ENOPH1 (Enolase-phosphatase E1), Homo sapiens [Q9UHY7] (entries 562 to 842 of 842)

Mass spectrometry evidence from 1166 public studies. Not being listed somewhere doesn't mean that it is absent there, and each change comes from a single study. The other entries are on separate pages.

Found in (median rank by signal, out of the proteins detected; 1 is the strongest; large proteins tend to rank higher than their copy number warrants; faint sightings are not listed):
- MIA PaCa-2 cells  no. 2800 of 6100 (8 studies, middle half 2400 to 3000)
- kidney tubulointerstitium  no. 2900 of 6800 (1 study)
- glioblastoma primary cells  no. 2000 of 3200 (1 study)
- blood  no. 2100 of 3400 (1 study)
- A431/CCKBR cells  no. 2100 of 3500 (1 study)
- THP-1 cells (Homo sapiens with Semliki Forest virus)  no. 2500 of 4900 (1 study)
- HFF-1 cells  no. 2400 of 4700 (4 studies, 1600 to 3400)
- HFFF-TERT fibroblasts (Homo sapiens with Human betaherpesvirus 5)  no. 3000 of 7000 (2 studies, 2600 to 3300)
- chronic lymphocytic leukemia cells  no. 2200 of 3600 (2 studies, 1700 to 2600)
- HPNE cells  no. 2500 of 4900 (1 study)
- NCI-H929 cells  no. 3300 of 8500 (1 study)
- PEER cells  no. 2100 of 3400 (1 study)
- Hep3B2.1-7 cells  no. 2900 of 6600 (1 study)
- 451Lu cells  no. 2300 of 4000 (1 study)
- OCI-AML2 cells  no. 2600 of 5200 (2 studies, 2400 to 2800)
- Huh7 cells (Homo sapiens with SARS coronavirus)  no. 2900 of 6500 (1 study)
- K029A cells  no. 2900 of 6600 (1 study)
- HLE-B3 cells  no. 2400 of 4600 (1 study)
- H1792 cells  no. 1900 of 2900 (1 study)
- tonsil  no. 2600 of 5000 (1 study)
- MDA-MB-468 cells  no. 2800 of 6200 (4 studies, 1500 to 3800)
- SW1463 cells  no. 3400 of 8600 (1 study)
- kidney endothelial cells  no. 3300 of 8500 (1 study)
- Caki-2 cells  no. 2100 of 3300 (1 study)
- KG-1 cells  no. 2900 of 6000 (1 study)
- NCI-H1650 cells  no. 2100 of 3300 (1 study)
- GAMG cells  no. 3100 of 7000 (2 studies, 2800 to 3400)
- SK-N-SH cells (Homo sapiens with Japanese encephalitis virus)  no. 2100 of 3200 (1 study)
- SK-N-SH cells (Homo sapiens with West Nile virus)  no. 2100 of 3200 (1 study)
- H1975 cells  no. 2000 of 3000 (1 study)
- 293T cells  no. 2700 of 5400 (2 studies, 1600 to 3800)
- breast tumor  no. 2100 of 3200 (3 studies, 2000 to 2700)
- neuroepithelial stem cells  no. 2100 of 3200 (1 study)
- gingival fibroblasts (Homo sapiens with Human alphaherpesvirus 1)  no. 2700 of 5200 (1 study)
- exocrine pancreas parenchyma  no. 2900 of 5900 (1 study)
- iPSC-derived retinal pigment epithelium  no. 3200 of 7600 (1 study)
- KURAMOCHI cells  no. 2700 of 5100 (1 study)
- skull  no. 2700 of 5100 (1 study)
- interventricular septum  no. 2800 of 5400 (1 study)
- NCI-H1568 cells  no. 3200 of 7200 (1 study)
- diffuse intrinsic pontine glioma cells  no. 2200 of 3300 (1 study)
- SK-N-SH cells  no. 2200 of 3300 (1 study)
- KM12 cells  no. 2800 of 5500 (2 studies, 2300 to 3200)
- colon  no. 2500 of 4400 (5 studies, 920 to 3100)
- LM2 cells  no. 3200 of 7400 (1 study)
- ML-2 cells  no. 2900 of 5800 (1 study)
- NCI-H2030 cells  no. 2800 of 5600 (2 studies, 2200 to 3500)
- limbal epithelial stem cells  no. 2400 of 4100 (1 study)
- JSQ-3 cells  no. 2200 of 3300 (1 study)
- WPMY-1 cells  no. 2100 of 3100 (1 study)
- ileum  no. 2300 of 3500 (1 study)
- A-498 cells  no. 2800 of 5300 (2 studies, 2200 to 3400)
- brainstem organoids  no. 2100 of 3000 (1 study)
- testis  no. 2900 of 5700 (1 study)
- bone marrow plasma cells  no. 2700 of 4900 (2 studies, 2200 to 3200)
- 1321N1 cells  no. 4000 of 11000 (1 study)
- pancreatic tumor epithelium  no. 2200 of 3200 (1 study)
- regulatory T cells  no. 2100 of 3100 (1 study)
- induced hepatocytes  no. 3000 of 5900 (1 study)
- pericytes (Homo sapiens with Human immunodeficiency virus 1 with Severe acute respiratory syndrome coronavirus 2)  no. 3100 of 6500 (1 study)
- right atrium  no. 2800 of 5200 (2 studies, 2200 to 3400)
- renal proximal tubular epithelial cells  no. 3400 of 7500 (1 study)
- BJ-5ta cells  no. 3100 of 6400 (1 study)
- right atrial appendage  no. 2500 of 3900 (1 study)
- nasal mucosa  no. 2500 of 4000 (1 study)
- SK-HEP-1 cells  no. 2400 of 3600 (1 study)
- renal proximal tubular epithelial cells (Homo sapiens with BK polyomavirus)  no. 3400 of 7500 (1 study)
- HaCaT cells  no. 3400 of 7500 (4 studies, 1700 to 4300)
- ECRF24 cells  no. 2300 of 3300 (1 study)
- MOLT-16 cells  no. 2300 of 3400 (1 study)
- pericytes (Homo sapiens with Severe acute respiratory syndrome coronavirus 2)  no. 3200 of 6500 (1 study)
- urothelial cells (Homo sapiens with BK polyomavirus)  no. 3400 of 7500 (1 study)
- CD8+ CAR-T cells  no. 3200 of 6400 (1 study)
- PSN1 cells  no. 3800 of 8900 (1 study)
- lung adenocarcinoma cells  no. 3400 of 7100 (2 studies, 2300 to 4500)
- imBMEP-A cells  no. 2400 of 3500 (1 study)
- HSB-2 cells  no. 2300 of 3300 (1 study)
- fibroblasts  no. 3300 of 6800 (5 studies, 2300 to 4100)
- OVSAHO cells  no. 2800 of 5000 (1 study)
- pheochromocytoma cells  no. 2400 of 3600 (1 study)
- DKFZ-BT40 cells  no. 3000 of 5600 (1 study)
- SK-OV-3 cells  no. 2800 of 4800 (3 studies, 1500 to 2900)
- HFFF-TERT fibroblasts  no. 3400 of 6900 (2 studies, 3200 to 3500)
- vertebra  no. 3100 of 5700 (1 study)
- embryoid bodies  no. 3500 of 7200 (1 study)
- thoracic aorta  no. 3400 of 6800 (1 study)
- naive pluripotent stem cells  no. 2700 of 4300 (1 study)
- cervical squamous cell carcinoma cells  no. 3300 of 6300 (1 study)
- pericytes  no. 3300 of 6500 (1 study)
- MRC-5 cells  no. 2800 of 4700 (2 studies, 2100 to 3500)
- urothelial cells  no. 3600 of 7500 (1 study)
- HFFF-TERT fibroblasts (Homo sapiens with Vaccinia virus)  no. 3400 of 6900 (2 studies, 3400 to 3500)
- kidney  no. 2800 of 4500 (3 studies, 1900 to 3100)
- THP-1 macrophages (Homo sapiens with Vaccinia virus)  no. 3500 of 7200 (1 study)
- HFFF2 cells  no. 3400 of 6700 (1 study)
- kidney tubular epithelial cells  no. 4000 of 9200 (1 study)
- JJN-3 cells  no. 3900 of 8400 (1 study)
- NCI-H23 cells  no. 3300 of 6100 (2 studies, 2200 to 4300)
- mammary xenograft tumor (Homo sapiens with Mus musculus)  no. 3800 of 8100 (1 study)
- pancreatic stroma  no. 3100 of 5300 (1 study)
- ARPE-19 cells  no. 3500 of 6600 (2 studies, 2500 to 4500)
- CD4+ CAR-T cells  no. 3100 of 5100 (1 study)
- intermediate monocytes  no. 2800 of 4100 (1 study)
- 293T cells (Homo sapiens with Severe acute respiratory syndrome coronavirus 2)  no. 3800 of 7600 (1 study)
- fibroblasts (Homo sapiens with Murine respirovirus)  no. 3700 of 7300 (1 study)
- Huh7 cells (Homo sapiens with Severe acute respiratory syndrome coronavirus 2)  no. 3400 of 5900 (2 studies, 2800 to 3900)
- temporal artery  no. 2800 of 4200 (1 study)
- HFFF-TERT fibroblasts (Homo sapiens with human cytomegalovirus)  no. 3400 of 5800 (1 study)
- oral squamous cell carcinoma  no. 3000 of 4600 (1 study)
- acute myeloid leukemia cells  no. 2900 of 4300 (1 study)
- ERα-CALUX cells  no. 3000 of 4700 (1 study)
- valve interstitial cells  no. 3900 of 7600 (1 study)
- choroid plexus organoids  no. 3500 of 6300 (1 study)
- SK-N-BE(2) cells (Homo sapiens with Human alphaherpesvirus 3)  no. 3300 of 5600 (1 study)
- craniopharyngioma  no. 3300 of 5300 (1 study)
- mesangial cells  no. 3700 of 6800 (1 study)
- SCC13 cells  no. 3000 of 4400 (1 study)
- occipital artery  no. 2900 of 4200 (1 study)
- colon goblet cells  no. 3700 of 6800 (1 study)
- A1847 cells  no. 3000 of 4400 (1 study)
- Huh7 cells (Homo sapiens with MERS coronavirus)  no. 3800 of 6900 (1 study)
- DKFZ-BT66 cells  no. 3500 of 5700 (1 study)
- SNU-423 cells  no. 3700 of 6600 (1 study)
- Burkitt lymphoma tumor  no. 3200 of 4900 (1 study)
- KYSE-270 cells  no. 4200 of 8300 (1 study)
- carotid atherosclerotic plaque  no. 3100 of 4400 (1 study)
- MDA-MB-231-LM2 cells  no. 3500 of 5600 (1 study)
- esophagus  no. 3600 of 5900 (2 studies, 3500 to 3700)
- HaCaT cells (Homo sapiens with Human alphaherpesvirus 1)  no. 3800 of 6600 (1 study)
- RC-K8 cells  no. 4100 of 7800 (1 study)
- TEX cells  no. 3900 of 6800 (1 study)
- A549 cells (Homo sapiens with Human adenovirus C serotype 5)  no. 3500 of 5600 (1 study)
- ovarian clear cell carcinoma cells  no. 3700 of 6100 (1 study)
- foreskin fibroblasts  no. 4000 of 7200 (1 study)
- MRC-5 cells (Homo sapiens with Simian adenovirus Y25 with Severe acute respiratory syndrome coronavirus 2)  no. 3600 of 5900 (1 study)
- liver sinusoidal endothelial cells  no. 4000 of 6800 (1 study)
- synovial membrane  no. 4000 of 7000 (1 study)
- LS180 cells  no. 5200 of 11000 (1 study)
- pancreatic neuroendocrine neoplasm  no. 4200 of 7000 (1 study)
- MCF7 and T47D cells  no. 4300 of 7400 (1 study)
- OV231 cells  no. 4400 of 7200 (1 study)
- astrocytes (Homo sapiens with Severe acute respiratory syndrome coronavirus 2)  no. 3900 of 5600 (1 study)
- fibroblasts (Homo sapiens with Human betaherpesvirus 5)  no. 4500 of 6900 (1 study)
- OCI-Ly1 cells  no. 4900 of 7900 (1 study)
- D283 Med cells  no. 5800 of 9600 (1 study)

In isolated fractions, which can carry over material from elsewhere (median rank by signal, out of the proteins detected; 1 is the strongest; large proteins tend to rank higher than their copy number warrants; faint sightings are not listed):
- SW480 cells, culture medium  no. 510 of 5100 (1 study)
- blood, depleted of abundant proteins  no. 240 of 1100 (1 study)
- spinal cord, synaptoneurosomes  no. 620 of 5500 (1 study)
- pancreatic ductal adenocarcinoma cells, secretome  no. 490 of 3100 (1 study)
- MHCC97L cells, culture medium  no. 300 of 1100 (1 study)
- aorta, anion exchange early peak  no. 320 of 1200 (1 study)
- Caco-2 cells, culture medium  no. 470 of 2000 (1 study)
- HCT116 cells, culture medium  no. 530 of 2500 (1 study)
- retina, lysis buffer extract  no. 730 of 4400 (1 study)
- LS1034 cells, culture medium  no. 830 of 5700 (1 study)
- Man-13 embryonic stem cells, culture medium  no. 530 of 2300 (1 study)
- MDA-MB-231 cells, cytosol  no. 720 of 4200 (1 study)
- glioblastoma cells, culture medium  no. 530 of 2300 (1 study)
- THP-1 cells, culture medium  no. 500 of 2000 (1 study)
- MDA-MB-231 cells, sheddome supernatant  no. 520 of 2100 (1 study)
- retina, RIPA buffer extract  no. 800 of 4600 (1 study)
- fibroblasts, cytosol  no. 950 of 6100 (1 study)
- NGP cells, plasma membrane  no. 970 of 5500 (1 study)
- fibroblasts, cytosol (Homo sapiens with Murine respirovirus)  no. 1000 of 5900 (1 study)
- seminal plasma, extracellular vesicles  no. 630 of 2200 (1 study)
- PANC-1 cells, culture medium  no. 720 of 2800 (1 study)
- HT-29 cells, culture medium  no. 640 of 2200 (1 study)
- angular gyrus, Sarkosyl-soluble fraction  no. 870 of 4000 (1 study)
- fetal cortex cerebroids, cellular CHAPS-soluble fraction  no. 750 of 2700 (1 study)
- naive pluripotent stem cells, chromatin  no. 1100 of 5600 (1 study)
- brain white matter, myelin  no. 1000 of 4600 (1 study)
- Kelly cells, plasma membrane  no. 900 of 3400 (1 study)
- HEK293F cells, cytoplasm  no. 1200 of 5700 (1 study)
- white matter, extracellular vesicles  no. 980 of 3500 (1 study)
- BEAS-2B cells, cytoplasm  no. 1100 of 3800 (1 study)
- angular gyrus, sarkosyl-insoluble fraction  no. 1200 of 4000 (1 study)
- neuroblastoma xenograft, plasma membrane  no. 1200 of 4200 (1 study)
- engineered vascular tissue, soluble extract  no. 1900 of 8100 (1 study)
- engineered vascular tissue, ECM-enriched extract (guanidine)  no. 2000 of 7800 (1 study)
- IMR-90 cells, soluble fraction  no. 1900 of 7100 (1 study)

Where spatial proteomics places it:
- cytosol  U2OS cells, NCI-H2009 cells, Flp-In 293 cells, HEK293 cells, SGBS adipocytes, iNeurons, iPSC-CMs, CFBE41o- cells, A549 cells

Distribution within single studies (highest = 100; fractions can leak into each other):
- prostate cancer cell lines 100, haematopoietic and lymphoid cancer cell lines 86, autonomic ganglia cancer cell lines 84, skin cancer cell lines 77, down to thyroid cancer cells 34
- HT-29 cells 100, induced pluripotent stem cells 80, RKO cells 31
- PL-21 cells 100, ME-1 cells 99, SKM-1 cells 91, MM6 cells 89, down to ML-2 cells 32
- SK-MEL-1 cells 100, SH-4 cells 63, SK-MEL-3 cells 59, G-361 cells 50, down to RPMI-7951 cells 39
- TT cells 100, COR-L24 cells 77, SU.86.86 cells 46, KYSE-270 cells 8
- CAL-33 cells 100, SK-N-AS cells 73, Jurkat cells 71, HEK293T cells 46
- HepG2 cells 100, HLF cells 96, PLC/PRF/5 cells 75, HuH-6 cells 65, down to SNU-387 cells 30
- MCF7 cells 100, SK-MEL-2 cells 96, Jurkat cells 92, BLM cells 87, down to NCI-H2030 cells 35
- HPAC cells 100, AsPC-1 cells 83, SW1990 cells 81, PANC-1 cells 73, down to MIA PaCa-2 cells 52
- HepG2 cells 100, HLF cells 96, PLC/PRF/5 cells 75, Huh-6 cells 65, down to SNU-387 cells 29
- JHOC-5 cells 100, A2780 cells 72, IGROV1 cells 70, NIH:OVCAR-3 cells 68, down to SK-OV-3 cells 35
- fractions of neural stem cells: cytosol 100, whole 85, nucleus 19
- fractions of HEK293T cells: REEP5-positive ER membrane vesicles 100, microsomes 22, whole 14
- fractions of MDA-MB-231 cells: large extracellular vesicles 100, blebbisomes 89, motile vesicles 79, small extracellular vesicles 36

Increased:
- SARS-CoV-2 infection (24 h) vs mock [human Calu-3 cells]: 2.1-fold (n=3)
- hESC-macrophage engraftment vs no macrophages, day 3 [engineered cardiac microtissues from human embryonic stem cell-derived cardiomyocytes and fibroblasts]: 1.9-fold (n=7)
- day 70 vs day 0 of differentiation [human cerebral organoids derived from stem cells]: 2-fold (n=4)
- day 120 vs day 0 of differentiation [human cerebral organoids derived from stem cells]: 2.6-fold (n=4)
- cortical organoids (IDMA medium) vs undifferentiated iPSCs [10-week cortical organoids differentiated from human induced pluripotent stem cells vs human induced pluripotent stem cells (UCLiOO017-A-1 line)]: 3.1-fold (n=3)
- cortical organoids (BrainPhys medium) vs undifferentiated iPSCs [10-week cortical organoids differentiated from human induced pluripotent stem cells vs human induced pluripotent stem cells (UCLiOO017-A-1 line)]: 2.7-fold (n=3)
- Barrett's esophagus vs normal esophagus [esophageal biopsies from humans]: 3.9-fold (n=5)
- 5 µM FRB44 vs untreated [patient-derived GNS166 glioma stem cells cultured as adherent neural stem cell cultures]: 1.7-fold (n=4)
- 5 µM FRB56 vs untreated [patient-derived GNS166 glioma stem cells cultured as adherent neural stem cell cultures]: 1.6-fold (n=4)
- heat shock vs control [crude chromatin fraction of human HEK293 cells]: 3.8-fold (n=3)
- heat shock followed by recovery vs control [crude chromatin fraction of human HEK293 cells]: 3.4-fold (n=3)
- MG132 vs DMSO in complete medium [human HEK293T cells]: 1.7-fold (n=4)
- MG132 vs DMSO in cysteine-free medium [human HEK293T cells]: 1.6-fold (n=4)
- testosterone, follistatin and myokine cocktail combined vs untreated [human embryonic stem cell-derived skeletal muscle myotubes (GENEA016 line) differentiated in culture]: 1.7-fold (n=3)
- 9 days of differentiation vs undifferentiated iPSCs [human iPSC-derived NGN2-induced glial-free excitatory neurons (igNeurons) differentiated from iPSCs]: 1.6-fold (n=3)
- LNCaP prostate cancer cells vs benign RWPE-1 cells, both in MEM [human LNCaP prostate cancer cells vs human RWPE-1 benign prostate epithelial cells]: 2.2-fold (n=3)
- neural progenitor cells vs pluripotent stem cells [neural progenitor cells differentiated from human induced pluripotent stem cells vs human induced pluripotent stem cells]: 1.5-fold (n=6)
- radioresistant OE33R vs parental radiosensitive OE33P [human OE33 oesophageal adenocarcinoma cells]: 1.6-fold (n=4)
- pancreatoblastoma vs acinar cell carcinoma [formalin-fixed paraffin-embedded pancreas tissue from people]: 1.7-fold (n=10)
- day 8 vs day 0 of neuronal induction, 2D culture [human ReNcell neural stem cells differentiated into neurons]: 1.6-fold (n=2)
- day 18 vs day 0 of neuronal induction, 2D culture [human ReNcell neural stem cells differentiated into neurons]: 2.1-fold (n=2)
- heterozygous USP7 knockout vs wild type, differentiated [human SH-SY5Y neuroblastoma cells]: 1.6-fold (n=3)
- CKD stage 5 vs healthy controls [urine of adult people]: 3.4-fold (n=6)
- CKD stage 5 vs CKD stage 1 [urine of adult people]: 3.8-fold (n=9)
- recipients 4 weeks after transplantation vs donors before transplantation [urine of people in living kidney transplantation]: 3.2-fold (n=23)

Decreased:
- 4 Gy ionizing radiation vs unirradiated, both control siRNA [human A549 lung carcinoma cells]: 1.5-fold (n=3)
- term vs second trimester gestation [extracellular vesicles isolated from human amniotic fluid]: 2.9-fold (n=6)
- FBL knockdown vs scrambled control, 48 h [cultured human cells]: 1.4-fold (n=3)
- embryoid bodies vs iPSCs [embryoid bodies differentiated from human hi12 iPSCs vs human hi12 induced pluripotent stem cells]: 1.4-fold (n=3)
- CSC-enriched spheroids in serum-free 3D culture vs adherent parental cells in serum-containing medium [human HCT116 colorectal cancer cells]: 1.5-fold (n=3)
- ATP5MG-tFT expression vs no fusion protein [human HEK293 Flp-In T-REx cells]: 1.5-fold (n=4)
- ATP5MG-tFT vs ILE-Deg-tFT expression [human HEK293 Flp-In T-REx cells]: 1.9-fold (n=4)
- day 12 of hepatogenic differentiation vs day 0 undifferentiated [human induced pluripotent stem cells undergoing hepatogenic differentiation]: 1.8-fold (n=4)
- MG132 (from 2 h after infection) vs no MG132, in vaccinia virus infection at 12 h [human HFFF-TERT fibroblasts]: 1.6-fold (n=3)
- induced hepatocytes vs iPSCs, both control [induced hepatocytes differentiated from human iPSCs in culture vs human induced pluripotent stem cells]: 1.5-fold (n=5)
- Ngn2-induced neurons (18 days) vs hiPSCs [human hiPSC-derived Ngn2-induced neurons vs human hiPSCs]: 2-fold (n=2)
- aneurysm tissue without thrombus vs control aorta [infrarenal abdominal aorta tissue from human adults]: 4.2-fold (n=5)
- JC polyomavirus infection (day 21) vs mock infection [small extracellular vesicles from the supernatant of human iPSC-derived astrocytes]: 1.7-fold (n=4)
- day 7 of neuronal differentiation vs undifferentiated iPSCs [human KOLF2.1J iPSCs differentiated into neurons in culture]: 2-fold (n=5)
- day 5 vs day 0 of doxycycline-induced NGN3 differentiation [human NGN3-inducible iPSC-derived neurons (NGN3m line) differentiated in culture]: 1.7-fold (n=3)
- day 5 vs day 3 of doxycycline-induced NGN3 differentiation [human NGN3-inducible iPSC-derived neurons (NGN3m line) differentiated in culture]: 1.6-fold (n=3)
- HSV-1 (MOI 1, 5 days) vs mock infection [human iPSC-derived (KOLF2.1J) neurons differentiated for 21 days]: 2-fold (n=3)
- day 7 of differentiation vs day 0 iPSCs [human Ff-I01 iPSCs differentiated into hepatocyte-like cells in 2D culture]: 2.8-fold (n=3)
- day 9 of differentiation vs day 0 iPSCs [human Ff-I01 iPSCs differentiated into hepatocyte-like cells in 2D culture]: 2.8-fold (n=3)
- day 11 of differentiation vs day 0 iPSCs [human Ff-I01 iPSCs differentiated into hepatocyte-like cells in 2D culture]: 3.1-fold (n=3)
- day 13 of differentiation vs day 0 iPSCs [human Ff-I01 iPSCs differentiated into hepatocyte-like cells in 2D culture]: 2.9-fold (n=3); this study has 2 more such comparisons
- chronic BRAF-inhibitor resistant vs parental, both DMSO-treated [human K029A melanoma cells]: 2.8-fold (n=3)
- day 15 of differentiation vs day 0, wild type [human LUHMES cells differentiated towards neurons in culture]: 1.8-fold (n=3)
- A-83-01 vs no inhibitor, both with TGFb [human LX2 hepatic stellate cells]: 1.7-fold (n=3)
- 3T3-L1A-derived extracellular vesicles (2 µg/ml, 48 h) vs untreated [human MCF-7 breast cancer cells]: 2.1-fold (n=9)
- cisplatin-resistant vs cisplatin-sensitive [human MDA-MB-231 triple-negative breast cancer cells]: 1.6-fold (n=3)
- radioresistant vs parental (radiosensitive) [human MDA-MB-231 triple-negative breast cancer cells]: 1.8-fold (n=3)
- acinar cell carcinoma vs normal [formalin-fixed paraffin-embedded pancreas tissue from people]: 1.9-fold (n=9)
- MZ1-resistant vs parental [human SUM159 breast cancer cells]: 1.7-fold (n=4)
- 2% DMSO vs N2B27 medium without DMSO [human naive pluripotent stem cells differentiated in 2D culture toward trophectoderm]: 1.6-fold
- squamous cell carcinoma vs basal cell carcinoma [tumour interstitial fluid from human skin tumour biopsies]: 2.7-fold (n=7)
- laminar shear stress vs static [human umbilical vein endothelial cells (HUVEC) cultured under flow or static conditions]: 1.7-fold (n=4)

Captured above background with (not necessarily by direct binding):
- sHA1 pull-down vs biotin alone [pull-downs with NeutrAvidin beads from lysates of human bone marrow stromal cells]: quantified only in sHA1 (n=5)
- hydroxylamine-treated (S-palmitoylated protein enrichment) vs no hydroxylamine control [acyl-biotin exchange streptavidin pull-downs from human HEK293 cells]: quantified only in hydroxylamine (n=4)
- ARL6IP1-FAM134B heterodimer (V1-ARL6IP1/V2-FAM134B) pull-down vs Venus control [GFP-Trap pull-downs from human HEK293T cells transiently expressing split-Venus constructs]: 3.3-fold (n=3)
- TLR7 probe vs IgG control [streptavidin pull-downs of cell-surface proximity-labelled human MEL562 melanoma cells]: quantified only in TLR7 probe (n=3)
- 3D spheres enriched for cancer stem cells vs adherent 2D culture [primary high-grade serous ovarian cancer cells derived from patient ascites and cultured ex vivo]: 2-fold (n=10)

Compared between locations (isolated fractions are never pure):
- embryonal carcinoma cells vs foreskin fibroblasts [Homo sapiens]: 2.4-fold higher (n=3)
- anion exchange early peak vs protein extract [guanidine-HCl extracts of thoracic aortic aneurysm tissue from patients]: 15-fold higher (n=3)
- anion exchange late peak vs early peak [guanidine-HCl extracts of thoracic aortic aneurysm tissue from patients]: 32-fold lower (n=3)
- heparin cation exchange peak vs protein extract [guanidine-HCl extracts of thoracic aortic aneurysm tissue from patients]: 8.7-fold lower (n=4)
- density fraction 8 vs fraction 1 [extracellular vesicles isolated by density gradient from postmortem brain tissue of individuals with Alzheimer's disease]: 2.7-fold lower (n=5)
- nucleus vs cytosol, resting cells [Homo sapiens CD4+ T cells]: 5.6-fold lower (n=3)
- membrane/organelle fraction vs cytosol, resting cells [Homo sapiens CD4+ T cells]: 4.1-fold lower (n=3)
- isolated cerebral vessels vs bulk cortical tissue [cortical brain tissue of healthy adult humans]: 11-fold lower (n=4)
- embryonic stem cells vs foreskin fibroblasts [Homo sapiens]: 2.6-fold higher (n=3)
- fibroblasts vs iPSCs [Homo sapiens]: 1.7-fold lower (n=3)
- foreskin fibroblasts vs H9 embryonic stem cells [Homo sapiens]: 1.5-fold lower (n=3)
- foreskin fibroblasts vs HS980 embryonic stem cells [Homo sapiens]: 1.4-fold lower (n=3)
- nuclear fraction vs cytoplasmic fraction [Homo sapiens HEK293F cells]: quantified only in cytoplasm input (n=4)
- HepG2 cells vs PH5CH hepatocytes [Homo sapiens]: 2.4-fold higher (n=3)
- Huh-7 Lunet hepatoma cells vs HEK293 cells [Homo sapiens]: 1.5-fold higher (n=4)
- 30,000 g pellet vs 10,000 g pellet [extracellular vesicles from conditioned medium of human Jurkat cells]: 1.9-fold higher (n=3)
- 100,000 g pellet vs 10,000 g pellet [extracellular vesicles from conditioned medium of human Jurkat cells]: 1.5-fold higher (n=3)
- MoVes vs small EVs [extracellular vesicles from human MDA-MB-231 breast cancer cells]: 2.3-fold higher (n=3)
- monocytes vs CD8+ T cells [Homo sapiens]: 1.8-fold lower (n=4)
- nucleus vs whole cell input [human neural stem cells]: 3.6-fold lower (n=4)
- nucleus vs cytosol [human neural stem cells]: 4.7-fold lower (n=4)
- RKO cells vs iPSCs [Homo sapiens]: 2.6-fold lower (n=3)
- skull vs pelvis [Homo sapiens]: 1.8-fold higher (n=15)
- white matter vs cortex in control brain [laser-microdissected formalin-fixed post-mortem human brain tissue]: 1.8-fold higher (n=3)